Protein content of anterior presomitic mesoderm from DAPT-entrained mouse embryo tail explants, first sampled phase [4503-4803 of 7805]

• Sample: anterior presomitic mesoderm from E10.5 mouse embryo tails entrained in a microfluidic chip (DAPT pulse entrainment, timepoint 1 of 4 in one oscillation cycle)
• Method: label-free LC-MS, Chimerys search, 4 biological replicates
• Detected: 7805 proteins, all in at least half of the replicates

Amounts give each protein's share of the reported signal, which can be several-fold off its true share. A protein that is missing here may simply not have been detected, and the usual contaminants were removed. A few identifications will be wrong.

Gene	Protein	Abundance (ppm)
Llph		9.6
Tgfbr1	Receptor protein serine/threonine kinase	9.6
Sco1	Protein SCO1 homolog, mitochondrial	9.6
Chkb	Choline/ethanolamine kinase	9.6
Q3TQI7	Splicing factor C9orf78 homolog	9.6
Naa16	N-alpha-acetyltransferase 16, NatA auxiliary subunit	9.6
Mcm10	Protein MCM10 homolog	9.6
Dag1	Dystroglycan 1	9.5
Tsc1	Hamartin	9.5
Ubp1	Upstream-binding protein 1	9.5
Trip4	Putative uncharacterized protein	9.5
Mtres1	Protein 1700021F05Rik	9.5
Spdl1	Protein Spindly	9.5
Smarca2	Probable global transcription activator SNF2L2	9.5
Nsl1	Kinetochore-associated protein NSL1 homolog	9.5
Paox	Peroxisomal N1-acetyl-spermine/spermidine	9.5
Gadd45gip1	Large ribosomal subunit protein mL64	9.4
Vps50	Syndetin	9.4
Ago1	Protein argonaute-1	9.4
Ccdc117	Coiled-coil domain-containing protein 117	9.4
Taf5l	TAF5-like RNA polymerase II p300/CBP-associated factor-associated factor 65 kDa subunit 5L	9.4
Zfp41	Zinc finger protein 41	9.4
Clcn5	H(+)/Cl(-) exchange transporter 5	9.4
Txn2	Thioredoxin, mitochondrial	9.4
Znf48	Zinc finger protein 48	9.4
R3hcc1	R3H and coiled-coil domain-containing protein 1	9.4
Ttr	Transthyretin	9.4
Zbtb33	Zinc finger and BTB domain containing 33	9.4
Plcg2	1-phosphatidylinositol 4,5-bisphosphate phosphodiesterase gamma-2	9.4
Ftsj1	tRNA (cytidine(32)/guanosine(34)-2'-O)-methyltransferase	9.4
Jagn1	Protein jagunal homolog 1	9.3
Ndufaf4	NADH dehydrogenase [ubiquinone] 1 alpha subcomplex assembly factor 4	9.3
Rexo2	Putative uncharacterized protein	9.3
Ttyh3	Protein tweety homolog 3	9.3
Pex6	Peroxisomal ATPase PEX6	9.3
Rad18	E3 ubiquitin-protein ligase RAD18	9.3
Ero1b	ERO1-like beta (S. cerevisiae)	9.3
Ralgps2	Ras-specific guanine nucleotide-releasing factor RalGPS2	9.3
Tfap2a	Transcription factor AP-2-alpha	9.3
Fignl1	Fidgetin-like protein 1	9.3
Ehbp1	EH domain-binding protein 1	9.3
Rasa3	Putative uncharacterized protein	9.3
Mob2	MOB kinase activator 2	9.3
Mrps14	Small ribosomal subunit protein uS14m	9.3
Dnm1	Dynamin-1	9.3
Klhl25	Kelch-like protein 25	9.3
Fam193a	Protein FAM193A	9.3
Cep135	Centrosomal protein of 135 kDa	9.3
Kif3b	Kinesin-like protein	9.3
Tmem9	Proton-transporting V-type ATPase complex assembly regulator TMEM9	9.3
Arpin	Arpin	9.3
Smap2	Stromal membrane-associated protein 2	9.3
Alcam	CD166 antigen	9.3
Nsun5	28S rRNA (cytosine-C(5))-methyltransferase	9.2
Shcbp1	SHC SH2 domain-binding protein 1	9.2
Elmod2	ELMO domain-containing protein 2	9.2
Iscu	Iron-sulfur cluster assembly enzyme ISCU	9.2
Usp16	Ubiquitin carboxyl-terminal hydrolase 16	9.2
Sdf2	Stromal cell-derived factor 2	9.2
Q3U6N9	UPF0488 protein C8orf33 homolog	9.2
Inka1	PAK4-inhibitor INKA1	9.2
Mavs	Mitochondrial antiviral-signaling protein	9.2
Yju2	Splicing factor YJU2	9.2
Nf1	Neurofibromin	9.2
Plekhf2	Pleckstrin homology domain-containing family F member 2	9.2
Hsd17b8	(3R)-3-hydroxyacyl-CoA dehydrogenase	9.2
Hmgn3	High mobility group nucleosome-binding domain-containing protein 3	9.1
Rnf216	E3 ubiquitin-protein ligase RNF216	9.1
Dgkz	Diacylglycerol kinase	9.1
Lin28b	Protein lin-28 homolog B	9.1
Kbtbd2	MKIAA1489 protein	9.1
Haus8	HAUS augmin-like complex subunit 8	9.1
Cst3	Cystatin-C	9.1
Atl3	Atlastin-3	9.1
Zfp592	C2H2-type domain-containing protein	9.1
Dnajc21	DnaJ homolog subfamily C member 21	9.1
Ttc38	Tetratricopeptide repeat protein 38	9.1
Mgat2	Putative uncharacterized protein	9.1
Ndufaf3	NADH dehydrogenase [ubiquinone] 1 alpha subcomplex assembly factor 3	9.1
Ppp1r13l	RelA-associated inhibitor	9.1
Spg7	Mitochondrial inner membrane m-AAA protease component paraplegin	9.1
Kras	Kras protein	9.1
Rhob	Rho-related GTP-binding protein RhoB	9.1
Mtfr1l	Mitochondrial fission regulator 1-like	9.1
Bcr	Breakpoint cluster region protein	9.1
Emc3	ER membrane protein complex subunit 3	9
Rad23a	UV excision repair protein RAD23 homolog A	9
Nkap	NF-kappa-B-activating protein	9
Pon2	Serum paraoxonase/arylesterase 2	9
Yrdc	Threonylcarbamoyl-AMP synthase	9
Lamtor3	Ragulator complex protein LAMTOR3	9
Ly75	Lymphocyte antigen 75	9
Acvr2b	Activin receptor type-2B	9
Ess2	Expressed sequence 2 embryonic lethal, isoform CRA_a	9
Cdk8	Cyclin-dependent kinase 8	9
Cd276	CD276 antigen	9
Pigx	Phosphatidylinositol-glycan biosynthesis class X protein	9
Ptprs	Receptor-type tyrosine-protein phosphatase S	9
Snx15	Sorting nexin-15	9
Dpp8	Dipeptidyl peptidase 8	9
Asb3	Ankyrin repeat and SOCS box protein 3	9
Zbtb8os	Protein archease	9
Dhtkd1	2-oxoadipate dehydrogenase complex component E1	8.9
Xpc	DNA repair protein complementing XP-C cells homolog	8.9
Lrrc20	Leucine-rich repeat-containing protein 20	8.9
Heatr6	HEAT repeat-containing protein 6	8.9
Tlk1	Serine/threonine-protein kinase tousled-like 1	8.9
Cep78	Centrosomal protein of 78 kDa	8.9
Ctu1	Cytoplasmic tRNA 2-thiolation protein 1	8.9
Wdr62	WD repeat-containing protein 62	8.9
Ptgs1	Prostaglandin G/H synthase 1	8.9
Tcf4	Transcription factor 4	8.9
Cdyl	Chromodomain Y-like protein	8.9
Tmem132a	Transmembrane protein 132A	8.9
Scamp1	Secretory carrier-associated membrane protein	8.9
Rab5b	small monomeric GTPase	8.9
Gmppa	Putative uncharacterized protein	8.9
Mettl2	tRNA N(3)-cytidine methyltransferase METTL2	8.9
Selenon	Selenoprotein N	8.9
Scoc	Short coiled-coil protein	8.9
Rab11fip1	Rab11 family-interacting protein 1	8.9
Enoph1	Enolase-phosphatase E1	8.9
Znf608	Zinc finger protein 608	8.9
Upf3b	UPF3 regulator of nonsense transcripts homolog B (yeast)	8.9
Suds3	Sin3 histone deacetylase corepressor complex component SDS3	8.9
Pttg1ip	Pituitary tumor-transforming gene 1 protein-interacting protein	8.8
Palm3	Paralemmin-3	8.8
Kmt5b	Histone-lysine N-methyltransferase KMT5B	8.8
Echdc1	Ethylmalonyl-CoA decarboxylase	8.8
Nav1	Neuron navigator 1	8.8
5730455P16Rik	RIKEN cDNA 5730455P16 gene	8.8
Znf618	Zinc finger protein 618	8.8
Sipa1l3	Signal-induced proliferation-associated 1-like protein 3	8.8
Ccdc51	Mitochondrial potassium channel	8.8
Dcaf5	Putative uncharacterized protein	8.8
Asf1a	Histone chaperone ASF1A	8.8
Ska2	SKA complex subunit 2	8.8
Chid1	Chitinase domain-containing protein 1	8.8
Aftph	Aftiphilin	8.8
Gps2	G protein pathway suppressor 2	8.7
Ntn1	Netrin-1	8.7
Tubb2a	Tubulin beta-2A chain	8.7
Gins2	DNA replication complex GINS protein PSF2	8.7
Vps13c	Intermembrane lipid transfer protein VPS13C	8.7
Vps52	Vacuolar protein sorting 52	8.7
Efnb1	Ephrin B1, isoform CRA_a	8.7
Frmd4a	FERM domain-containing protein 4A	8.7
Mgst1	Microsomal glutathione S-transferase 1	8.7
Cog8	Conserved oligomeric Golgi complex subunit 8	8.7
Slc1a4	Amino acid transporter	8.7
Gm20671	Uncharacterized protein	8.7
Gga3	ADP-ribosylation factor-binding protein GGA3	8.7
Mogat2	2-acylglycerol O-acyltransferase 2	8.7
Xrcc4	DNA repair protein XRCC4	8.7
Nfya	Nfya protein	8.7
Ddx55	ATP-dependent RNA helicase DDX55	8.7
Tmem165	Putative divalent cation/proton antiporter TMEM165	8.6
Elavl2	ELAV-like protein	8.6
Nubp1	Cytosolic Fe-S cluster assembly factor NUBP1	8.6
Dph2	2-(3-amino-3-carboxypropyl)histidine synthase subunit 2	8.6
Phf8	Histone lysine demethylase PHF8	8.6
Il17rd	Interleukin-17 receptor D	8.6
Q9CWU4	UPF0690 protein C1orf52 homolog	8.6
Bnip2	Putative uncharacterized protein	8.6
Top3a	DNA topoisomerase	8.6
Med16	Mediator of RNA polymerase II transcription subunit 16	8.6
Mrps21	MCG16762, isoform CRA_a	8.6
Fbxo21	F-box only protein 21	8.6
Rsbn1l	MCG120108, isoform CRA_a	8.6
Apc	Adenomatosis polyposis coli	8.5
Herc1	HECT and RLD domain-containing E3 ubiquitin protein ligase family member 1	8.5
Ube4a	Ubiquitin conjugation factor E4 A	8.5
Iqgap3	IQ motif-containing GTPase-activating protein 3	8.5
Ak1	Adenylate kinase isoenzyme 1	8.5
Chmp6	Charged multivesicular body protein 6	8.5
Tenm3	Odd Oz/ten-m homolog 3 (Drosophila)	8.5
Kctd5	MKIAA4250 protein	8.5
Cyhr1	Cysteine and histidine-rich protein 1	8.5
Hax1	HCLS1-associated protein X-1	8.5
Fermt1	Fermitin family homolog 1	8.5
Sec24a	Protein transport protein Sec24A	8.5
Q8C5K5	Uncharacterized protein CXorf38 homolog	8.5
Eaf1	ELL-associated factor 1	8.5
Rlf	Rearranged L-myc fusion sequence	8.5
Ostf1	Osteoclast-stimulating factor 1	8.5
Stx4	Syntaxin-4	8.5
Ccdc97	Coiled-coil domain-containing protein 97	8.5
Dph7	Diphthine methyltransferase	8.5
Smad2	Mothers against decapentaplegic homolog 2	8.5
Habp4	Intracellular hyaluronan-binding protein 4	8.5
Coa3	Cytochrome c oxidase assembly factor 3 homolog, mitochondrial	8.5
Chchd1	Small ribosomal subunit protein mS37	8.4
Use1	Vesicle transport protein USE1	8.4
Dpm3	Dolichol-phosphate mannosyltransferase subunit 3	8.4
Ikbip	Inhibitor of nuclear factor kappa-B kinase-interacting protein	8.4
Stat5b	Signal transducer and activator of transcription 5B	8.4
Txnrd3	Thioredoxin reductase 3	8.4
Ldlr	Low-density lipoprotein receptor	8.4
Prickle1	Prickle-like protein 1	8.4
Trappc2l	Trafficking protein particle complex subunit 2-like protein	8.4
Reln	Reelin	8.4
Rab22a	Ras-related protein Rab-22A	8.4
Gemin8	Gem-associated protein 8	8.4
Dhx40	Probable ATP-dependent RNA helicase DHX40	8.4
Gstm6	Putative uncharacterized protein	8.4
Lrch1	Putative uncharacterized protein	8.4
Tasor2	Protein TASOR 2	8.4
Mrpl30	Large ribosomal subunit protein uL30m	8.4
Sestd1	SEC14 domain and spectrin repeat-containing protein 1	8.4
Tbc1d5	Putative uncharacterized protein	8.4
Creg1	Protein CREG1	8.4
Eps15	Epidermal growth factor receptor substrate 15	8.4
Trappc13	Trafficking protein particle complex subunit 13	8.4
Rnf220	E3 ubiquitin-protein ligase Rnf220	8.4
Kdm5c	Lysine-specific demethylase 5C	8.3
Brat1	BRCA1-associated ATM activator 1	8.3
Chmp2b	Charged multivesicular body protein 2b	8.3
Sgo1	Shugoshin 1	8.3
Ccnl1	Cyclin-L1	8.3
Mtcl3	Microtubule cross-linking factor 3	8.3
Wdr47	WD repeat-containing protein 47	8.3
Cep170b	Centrosomal protein of 170 kDa protein B	8.3
Rab23	Putative uncharacterized protein	8.3
Prkacb	cAMP-dependent protein kinase catalytic subunit beta	8.3
Chrac1	Chromatin accessibility complex protein 1	8.3
Dzip3	E3 ubiquitin-protein ligase DZIP3	8.3
Pex11b	Peroxisomal membrane protein 11B	8.3
Erlec1	Putative uncharacterized protein	8.3
Exoc6b	Exocyst complex component 6B	8.3
Chd1l	Chromodomain-helicase-DNA-binding protein 1-like	8.3
Creld1	Protein disulfide isomerase Creld1	8.2
Ccdc186	Coiled-coil domain-containing protein 186	8.2
Ndufb2	NADH dehydrogenase [ubiquinone] 1 beta subcomplex subunit 2, mitochondrial	8.2
Braf	Serine/threonine-protein kinase B-raf	8.2
Nol7	U3 small nucleolar RNA-associated protein NOL7	8.2
Bmp1	Bone morphogenetic protein 1	8.2
Fam118b	Protein FAM118B	8.2
Rnf14	E3 ubiquitin-protein ligase RNF14	8.2
Tprg1l	Tumor protein p63-regulated gene 1-like protein	8.2
Helb	DNA helicase B	8.2
Ift70a1	Intraflagellar transport protein 70A1	8.2
Wnt3a	Protein Wnt-3a	8.2
Nsun4	5-cytosine rRNA methyltransferase NSUN4	8.2
Wdr83	WD repeat domain-containing protein 83	8.2
Znf668	Zinc finger protein 668	8.1
Pms1	Postmeiotic segregation increased 1 (S. cerevisiae)	8.1
Derl1	Derlin	8.1
Rbms2	RNA-binding motif, single-stranded-interacting protein 2	8.1
Ikbkg	Inhibitor of kappaB kinase gamma	8.1
Rbmx2	RNA-binding motif protein, X-linked 2	8.1
Rsl24d1	Probable ribosome biogenesis protein RLP24	8.1
2700097O09Rik	RIKEN cDNA 2700097O09	8.1
Tmem59	Transmembrane protein 59	8.1
Gid8	Glucose-induced degradation protein 8 homolog	8.1
Pex5	Peroxisomal targeting signal 1 receptor	8.1
Tceal5	Transcription elongation factor A protein-like 5	8.1
Ypel5	Protein yippee-like 5	8
Fbxo5	F-box only protein 5	8
Ano6	Anoctamin-6	8
Wdr35	WD repeat-containing protein 35	8
Dnajc5	Dnajc5 protein	8
Fbxl15	F-box/LRR-repeat protein 15	8
Cnot4	CCR4-NOT transcription complex subunit 4	8
Timm21	Mitochondrial import inner membrane translocase subunit Tim21	8
Vamp7	Vesicle-associated membrane protein 7	8
Clasrp	CLK4-associating serine/arginine rich protein	8
Taf7	Transcription initiation factor TFIID subunit 7	8
Snx30	Sorting nexin-30	8
Prorsd1	Prolyl-tRNA synthetase associated domain-containing protein 1	8
Trafd1	TRAF-type zinc finger domain-containing protein 1	8
Fyco1	FYVE and coiled-coil domain-containing protein 1	7.9
Ankrd10	Ankyrin repeat domain-containing protein 10	7.9
Cap2	Adenylyl cyclase-associated protein 2	7.9
Rrp36	Ribosomal RNA-processing protein 36 homolog	7.9
Pfkp	ATP-dependent 6-phosphofructokinase	7.9
Bckdk	Branched-chain alpha-ketoacid dehydrogenase kinase	7.9
Stard10	Stard10 protein	7.9
Cep350	Centrosome-associated protein 350	7.9
Sap30l	Histone deacetylase complex subunit SAP30L	7.9
Paat	ATPase PAAT	7.9
Ift122	Intraflagellar transport protein 122 homolog	7.9
Tns3	Tensin-3	7.9
Abcg2	ATP-binding cassette sub-family G member 2	7.9
Osbpl6	Oxysterol-binding protein-related protein 6	7.9
Pigb	GPI alpha-1,2-mannosyltransferase 3	7.8
Szrd1	SUZ RNA-binding domain-containing	7.8
Vps41	Vacuolar protein sorting-associated protein 41 homolog	7.8
Commd1	COMM domain containing 1	7.8
Avl9	Late secretory pathway protein AVL9 homolog	7.8
Sting1	Stimulator of interferon genes protein	7.8
Anapc10	Anaphase-promoting complex subunit 10	7.8
Bbs2	BBSome complex member BBS2	7.8
Rab9	MCG116026, isoform CRA_a	7.8
Mpp7	MAGUK p55 subfamily member 7	7.8
Kansl2	KAT8 regulatory NSL complex subunit 2	7.8
Trim2	Tripartite motif-containing protein 2	7.8
Rps6kb1	Ribosomal protein S6 kinase	7.7
Samd1	Sterile alpha motif domain-containing protein 1	7.7
Pzp	Pregnancy zone protein	7.7
Zdhhc20	Palmitoyltransferase ZDHHC20	7.7
Pcgf6	Polycomb group RING finger protein 6	7.7